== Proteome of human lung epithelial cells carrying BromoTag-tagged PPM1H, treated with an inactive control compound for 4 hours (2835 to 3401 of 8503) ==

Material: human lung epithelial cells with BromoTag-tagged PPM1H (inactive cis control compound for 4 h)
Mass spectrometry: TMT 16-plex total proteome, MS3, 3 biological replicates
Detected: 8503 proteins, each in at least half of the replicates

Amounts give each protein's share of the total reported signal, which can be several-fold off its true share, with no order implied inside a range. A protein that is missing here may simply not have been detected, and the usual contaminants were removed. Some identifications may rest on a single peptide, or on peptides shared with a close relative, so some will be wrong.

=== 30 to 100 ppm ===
ABCC4 [O15439]
ABHD12 [Q8N2K0]
ABI1 [Q8IZP0]
ACBD5 [Q5T8D3]
ACYP1 [P07311]
AGA [P20933]
AGFG2 [O95081]
AGO2 [Q9UKV8]
AGRN [O00468]
AHCTF1 [Q8WYP5]
ALDH1A3 [P47895]
ALDH3B1 [P43353]
ALG13 [Q9NP73]
ALG5 [Q9Y673]
AMPD2 [Q01433]
ANKZF1 [Q9H8Y5]
ANLN [Q9NQW6]
ANO6 [Q4KMQ2]
AP1G2 [O75843]
ARFGAP3 [Q9NP61]
ARK2N [Q96B23]
ASB9 [Q96DX5]
ATG9A [Q7Z3C6]
ATP6AP1 [Q15904]
ATXN2 [Q99700]
BABAM1 [Q9NWV8]
BABAM2 [Q9NXR7]
BCKDHA [P12694]
BIRC6 [Q9NR09]
BRAT1 [Q6PJG6]
BUD23 [O43709]
C17orf75 [Q9HAS0]
C19orf12 [Q9NSK7]
C8orf33 [Q9H7E9]
CAB39L [Q9H9S4]
CAP2 [P40123]
CBS [P35520]
CBX8 [Q9HC52]
CCDC9 [Q9Y3X0]
CD47 [Q08722]
CD81 [P60033]
CDC16 [Q13042]
CDIPT [O14735]
CDK6 [Q00534]
CDK7 [P50613]
CDK9 [P50750]
CHD1L [Q86WJ1]
CHMP7 [Q8WUX9]
CIAO2B [Q9Y3D0]
CKS2 [P33552]
CLASP2 [O75122]
CLIP2 [Q9UDT6]
CLMN [Q96JQ2]
CLPP [Q16740]
CLU [P10909]
CMSS1 [Q9BQ75]
CNOT6 [Q9ULM6]
CNOT9 [Q92600]
COMMD2 [Q86X83]
COMMD9 [Q9P000]
COPS7A [Q9UBW8]
COQ8B [Q96D53]
CREB1 [P16220]
CRNKL1 [Q9BZJ0]
CTBP1 [Q13363]
CUL5 [Q93034]
CUTA [O60888]
CYP1B1 [Q16678]
CYSTM1 [Q9H1C7]
D2HGDH [Q8N465]
DAP [P51397]
DCTN4 [Q9UJW0]
DCTN6 [O00399]
DDAH2 [O95865]
DDX20 [Q9UHI6]
DDX50 [Q9BQ39]
DENND4C [Q5VZ89]
DHX16 [O60231]
DHX33 [Q9H6R0]
DHX57 [Q6P158]
DIS3L2 [Q8IYB7]
DLGAP5 [Q15398]
DNAJC17 [Q9NVM6]
DNAJC2 [Q99543]
DNAJC21 [Q5F1R6]
DNASE2 [O00115]
DPP7 [Q9UHL4]
DPY19L1 [Q2PZI1]
DSCC1 [Q9BVC3]
DYNLT1 [P63172]
ECPAS [Q5VYK3]
EIF2B2 [P49770]
EIF2D [P41214]
ELMOD2 [Q8IZ81]
ELP3 [Q9H9T3]
EMC10 [Q5UCC4]
EPHB4 [P54760]
ERBB2 [P04626]
ERCC6L [Q2NKX8]
ERGIC2 [Q96RQ1]
ESF1 [Q9H501]
EXOC1 [Q9NV70]
EXOC3 [O60645]
EXOC6 [Q8TAG9]
EXOC8 [Q8IYI6]
FAHD2A [Q96GK7]
FAM177A1 [Q8N128]
FAR1 [Q8WVX9]
FARS2 [O95363]
FIS1 [Q9Y3D6]
FKBP11 [Q9NYL4]
FKBP5 [Q13451]
FLAD1 [Q8NFF5]
FUNDC2 [Q9BWH2]
FXR2 [P51116]
GALNS [P34059]
GGCT [O75223]
GLTP [Q9NZD2]
GLYR1 [Q49A26]
GNA13 [Q14344]
GNAI2 [P04899]
GNG5 [P63218]
GOLIM4 [O00461]
GOSR1 [O95249]
GPAA1 [O43292]
GPC6 [Q9Y625]
GPKOW [Q92917]
GPT2 [Q8TD30]
GRAMD1A [Q96CP6]
GRIPAP1 [Q4V328]
GTF2E2 [P29084]
GTF3C3 [Q9Y5Q9]
GTF3C4 [Q9UKN8]
GTPBP6 [O43824]
GULP1 [Q9UBP9]
GUSB [P08236]
HAX1 [O00165]
HDAC6 [Q9UBN7]
HDGFL2 [Q7Z4V5]
HECTD1 [Q9ULT8]
HECTD4 [Q9Y4D8]
HGH1 [Q9BTY7]
HIP1 [O00291]
HLTF [Q14527]
HOOK3 [Q86VS8]
HS1BP3 [Q53T59]
IER3IP1 [Q9Y5U9]
IKBKG [Q9Y6K9]
INTS1 [Q8N201]
INTS3 [Q68E01]
IRF2BP1 [Q8IU81]
IRF2BP2 [Q7Z5L9]
ITGA2 [P17301]
KDM3B [Q7LBC6]
KDM6A [O15550]
KIF11 [P52732]
KIF14 [Q15058]
KIF21A [Q7Z4S6]
KIFC3 [Q9BVG8]
L2HGDH [Q9H9P8]
L3HYPDH [Q96EM0]
LAMA5 [O15230]
LAMTOR2 [Q9Y2Q5]
LARP7 [Q4G0J3]
LEMD2 [Q8NC56]
LHPP [Q9H008]
LMCD1 [Q9NZU5]
LNPK [Q9C0E8]
LPCAT1 [Q8NF37]
LSM7 [Q9UK45]
LUZP1 [Q86V48]
LYRM7 [Q5U5X0]
LZIC [Q8WZA0]
MAK16 [Q9BXY0]
MAL2 [Q969L2]
MAP1S [Q66K74]
MAP7D1 [Q3KQU3]
MAPK9 [P45984]
MAPRE2 [Q15555]
MCCC1 [Q96RQ3]
MEAK7 [Q6P9B6]
METTL1 [Q9UBP6]
METTL3 [Q86U44]
MFSD10 [Q14728]
MICOS13 [Q5XKP0]
MICU2 [Q8IYU8]
MIEN1 [Q9BRT3]
MINPP1 [Q9UNW1]
MLKL [Q8NB16]
MNAT1 [P51948]
MON2 [Q7Z3U7]
MORF4L1 [Q9UBU8]
MPV17 [P39210]
MRI1 [Q9BV20]
MRPL14 [Q6P1L8]
MRPL34 [Q9BQ48]
MRPL42 [Q9Y6G3]
MRPS11 [P82912]
MRPS18B [Q9Y676]
MTARC2 [Q969Z3]
MTCH1 [Q9NZJ7]
MYO1D [O94832]
NAA20 [P61599]
NAA35 [Q5VZE5]
NADK2 [Q4G0N4]
NBN [O60934]
NCAPG [Q9BPX3]
NCBP2 [P52298]
NCOA5 [Q9HCD5]
NDUFB1 [O75438]
NEDD4 [P46934]
NHSL3 [Q9P206]
NME4 [O00746]
NME7 [Q9Y5B8]
NMRAL1 [Q9HBL8]
NOL10 [Q9BSC4]
NOL8 [Q76FK4]
NOP14 [P78316]
NPEPL1 [Q8NDH3]
NR3C1 [P04150]
NT5E [P21589]
NUB1 [Q9Y5A7]
NUBP1 [P53384]
NUFIP2 [Q7Z417]
NUP188 [Q5SRE5]
NUP35 [Q8NFH5]
OGT [O15294]
OPA3 [Q9H6K4]
ORC4 [O43929]
OTUD6B [Q8N6M0]
OTULIN [Q96BN8]
P4HA2 [O15460]
PAAF1 [Q9BRP4]
PACSIN3 [Q9UKS6]
PAK1IP1 [Q9NWT1]
PANK2 [Q9BZ23]
PAWR [Q96IZ0]
PBXIP1 [Q96AQ6]
PCCB [P05166]
PCM1 [Q15154]
PDCD2L [Q9BRP1]
PDCL3 [Q9H2J4]
PDZD8 [Q8NEN9]
PEA15 [Q15121]
PEF1 [Q9UBV8]
PEX11B [O96011]
PGM2L1 [Q6PCE3]
PHAX [Q9H814]
PHKB [Q93100]
PIH1D1 [Q9NWS0]
PIK3C2A [O00443]
PIP4K2A [P48426]
PIP4P1 [Q86T03]
PKP2 [Q99959]
PLCB3 [Q01970]
PLEKHA1 [Q9HB21]
PLOD1 [Q02809]
PLXNB2 [O15031]
PML [P29590]
PNKP [Q96T60]
POGLUT1 [Q8NBL1]
POLR1A [O95602]
POLR1B [Q9H9Y6]
POLR2K [P53803]
PON3 [Q15166]
PPIP5K2 [O43314]
PPL [O60437]
PPOX [P50336]
PPP4R2 [Q9NY27]
PPT1 [P50897]
PSME3IP1 [Q9GZU8]
PSMG1 [O95456]
PTBP3 [O95758]
PTGFRN [Q9P2B2]
PTGR2 [Q8N8N7]
PTPN23 [Q9H3S7]
PTPN6 [P29350]
PTPN9 [P43378]
PTRHD1 [Q6GMV3]
PUM2 [Q8TB72]
PYCR3 [Q53H96]
QTRT2 [Q9H974]
RAB22A [Q9UL26]
RAB3GAP1 [Q15042]
RAF1 [P04049]
RAI14 [Q9P0K7]
RAP1GAP [P47736]
RAPH1 [Q70E73]
RB1 [P06400]
RBFOX2 [O43251]
RBM12B [Q8IXT5]
RBM26 [Q5T8P6]
RBM27 [Q9P2N5]
RBM42 [Q9BTD8]
RBMS1 [P29558]
RBMX2 [Q9Y388]
RHBDD3 [Q9Y3P4]
RHOT2 [Q8IXI1]
RIC8A [Q9NPQ8]
RIDA [P52758]
RMND5A [Q9H871]
RNF2 [Q99496]
RNMT [O43148]
RPF1 [Q9H9Y2]
RPL37 [P61927]
RPRD1A [Q96P16]
RTCA [O00442]
SAAL1 [Q96ER3]
SAP30 [O75446]
SCAF1 [Q9H7N4]
SCARB2 [Q14108]
SCEL [O95171]
SCN4A [P35499]
SCYL1 [Q96KG9]
SDHC [Q99643]
SEC24B [O95487]
SEC24D [O94855]
SERPINB8 [P50452]
SETD7 [Q8WTS6]
SF3B5 [Q9BWJ5]
SH3GLB2 [Q9NR46]
SH3PXD2B [A1X283]
SHC1 [P29353]
SKIC2 [Q15477]
SLC12A4 [Q9UP95]
SLC25A20 [O43772]
SLC29A1 [Q99808]
SLC30A7 [Q8NEW0]
SLC35B2 [Q8TB61]
SLC4A2 [P04920]
SMAD3 [P84022]
SMARCD1 [Q96GM5]
SMARCE1 [Q969G3]
SMCHD1 [A6NHR9]
SNX27 [Q96L92]
SNX9 [Q9Y5X1]
SPATS2L [Q9NUQ6]
SPRYD4 [Q8WW59]
SSH3 [Q8TE77]
STAM2 [O75886]
STAT6 [P42226]
STEAP2 [Q8NFT2]
STK39 [Q9UEW8]
STK4 [Q13043]
STRN3 [Q13033]
STRN4 [Q9NRL3]
STX4 [Q12846]
STX8 [Q9UNK0]
SURF1 [Q15526]
SVIL [O95425]
SWAP70 [Q9UH65]
TAB1 [Q15750]
TACC1 [O75410]
TACO1 [Q9BSH4]
TARS2 [Q9BW92]
TASOR [Q9UK61]
TBC1D9B [Q66K14]
TBL1XR1 [Q9BZK7]
THADA [Q6YHU6]
THOC7 [Q6I9Y2]
TIMM17B [O60830]
TIMM21 [Q9BVV7]
TIMMDC1 [Q9NPL8]
TJP3 [O95049]
TM4SF1 [P30408]
TMEM11 [P17152]
TMEM209 [Q96SK2]
TMTC3 [Q6ZXV5]
TOM1 [O60784]
TOR1A [O14656]
TOR1AIP2 [Q8NFQ8]
TPMT [P51580]
TPX2 [Q9ULW0]
TSPAN13 [O95857]
TSPAN15 [O95858]
TSPAN3 [O60637]
TTC4 [O95801]
TUBGCP3 [Q96CW5]
TUSC3 [Q13454]
TXN2 [Q99757]
TXNL4A [P83876]
TXNRD2 [Q9NNW7]
UBE2A [P49459]
UBE2C [O00762]
UBE2G2 [P60604]
UBE2J1 [Q9Y385]
UBE2S [Q16763]
UBE2V2 [Q15819]
UBE4A [Q14139]
UBFD1 [O14562]
UBQLN1 [Q9UMX0]
UGT1A6 [P19224]
UPP1 [Q16831]
UQCC1 [Q9NVA1]
UQCC2 [Q9BRT2]
USP11 [P51784]
UTRN [P46939]
VAMP7 [P51809]
VCAN [P13611]
VPS35L [Q7Z3J2]
VPS53 [Q5VIR6]
WASF2 [Q9Y6W5]
WASHC4 [Q2M389]
WDR11 [Q9BZH6]
WDR4 [P57081]
WDR75 [Q8IWA0]
XPNPEP3 [Q9NQH7]
YTHDC1 [Q96MU7]
ZC3H14 [Q6PJT7]
ZC3H18 [Q86VM9]
ZMAT2 [Q96NC0]
ZNF622 [Q969S3]
ZNF787 [Q6DD87]
ZNFX1 [Q9P2E3]

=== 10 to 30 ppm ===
AAR2 [Q9Y312]
AARSD1 [Q9BTE6]
ACSF2 [Q96CM8]
ACSF3 [Q4G176]
ACSL4 [O60488]
ADAM9 [Q13443]
ADD3 [Q9UEY8]
AGTRAP [Q6RW13]
ALG2 [Q9H553]
ALKBH5 [Q6P6C2]
ANAPC1 [Q9H1A4]
ARHGEF7 [Q14155]
ASL [P04424]
ASPSCR1 [Q9BZE9]
ATE1 [O95260]
ATP2A1 [O14983]
ATP6V1D [Q9Y5K8]
BRD2 [P25440]
C8orf82 [Q6P1X6]
CCDC51 [Q96ER9]
CCDC93 [Q567U6]
CCNK [O75909]
CDK13 [Q14004]
CERT1 [Q9Y5P4]
CGGBP1 [Q9UFW8]
CGN [Q9P2M7]
CHCHD4 [Q8N4Q1]
CLCN5 [P51795]
CLDN2 [P57739]
COG4 [Q9H9E3]
COG7 [P83436]
COMMD3 [Q9UBI1]
DCAF13 [Q9NV06]
DDA1 [Q9BW61]
DDB2 [Q92466]
DIAPH2 [O60879]
DNAJC13 [O75165]
DNAJC19 [Q96DA6]
DPM3 [Q9P2X0]
DTWD2 [Q8NBA8]
DUSP12 [Q9UNI6]
EEF1AKMT4 [P0DPD7]
EEF2K [O00418]
EEFSEC [P57772]
EIF2B3 [Q9NR50]
EMC6 [Q9BV81]
EP400 [Q96L91]
EPS8 [Q12929]
ERC1 [Q8IUD2]
EXOSC9 [Q06265]
FAM98B [Q52LJ0]
FLYWCH2 [Q96CP2]
FN1 [P02751]
FOXRED1 [Q96CU9]
GCC2 [Q8IWJ2]
GFM2 [Q969S9]
GHDC [Q8N2G8]
GINS2 [Q9Y248]
GOLGA5 [Q8TBA6]
GOSR2 [O14653]
GPATCH4 [Q5T3I0]
GTF3C2 [Q8WUA4]
GTF3C5 [Q9Y5Q8]
GTPBP10 [A4D1E9]
HIF1AN [Q9NWT6]
HNRNPLL [Q8WVV9]
HSP90AA2P [Q14568]
INTS13 [Q9NVM9]
IREB2 [P48200]
IVD [P26440]
KIF15 [Q9NS87]
LAMC1 [P11047]
LAMTOR1 [Q6IAA8]
LCMT1 [Q9UIC8]
LGALS8 [O00214]
LIPA [P38571]
LPCAT4 [Q643R3]
LPGAT1 [Q92604]
LRRC40 [Q9H9A6]
MAP7 [Q14244]
MBD2 [Q9UBB5]
MEMO1 [Q9Y316]
MMGT1 [Q8N4V1]
MRPS14 [O60783]
MRPS17 [Q9Y2R5]
MRPS30 [Q9NP92]
MTERF3 [Q96E29]
MTPAP [Q9NVV4]
MUS81 [Q96NY9]
NCK1 [P16333]
NEK7 [Q8TDX7]
NFKB1 [P19838]
NSMCE3 [Q96MG7]
NUDT2 [P50583]
OS9 [Q13438]
OSBPL8 [Q9BZF1]
PANK4 [Q9NVE7]
PCCA [P05165]
PDIA5 [Q14554]
PDPR [Q8NCN5]
PDZD11 [Q5EBL8]
PHC2 [Q8IXK0]
POGZ [Q7Z3K3]
PPFIA1 [Q13136]
PPP1R10 [Q96QC0]
PPP1R12C [Q9BZL4]
PPWD1 [Q96BP3]
PREB [Q9HCU5]
PRKACB [P22694]
PRXL2A [Q9BRX8]
RBBP5 [Q15291]
RCC1L [Q96I51]
RIOX2 [Q8IUF8]
RNF114 [Q9Y508]
RP9 [Q8TA86]
RRP7A [Q9Y3A4]
SAG [P10523]
SELENOI [Q9C0D9]
SERPINF1 [P36955]
SIGMAR1 [Q99720]
SLC4A7 [Q9Y6M7]
SMPD4 [Q9NXE4]
SNUPN [O95149]
SORBS3 [O60504]
SP100 [P23497]
SPECC1 [Q5M775]
SPTLC2 [O15270]
SRFBP1 [Q8NEF9]
STEAP1 [Q9UHE8]
STEAP3 [Q658P3]
STRBP [Q96SI9]
STX3 [Q13277]
SURF6 [O75683]
TBK1 [Q9UHD2]
TBXAS1 [P24557]
TCEAL4 [Q96EI5]
TFPI2 [P48307]
TIMM29 [Q9BSF4]
TMEM39A [Q9NV64]
TNRC6B [Q9UPQ9]
TNS4 [Q8IZW8]
TXLNG [Q9NUQ3]
UBAP2 [Q5T6F2]
UHRF1 [Q96T88]
VPS26B [Q4G0F5]
VPS33A [Q96AX1]
VTI1B [Q9UEU0]
WASHC3 [Q9Y3C0]
WDR46 [O15213]
YBEY [P58557]
ZC3H11A [O75152]
ZFPL1 [O95159]
ZW10 [O43264]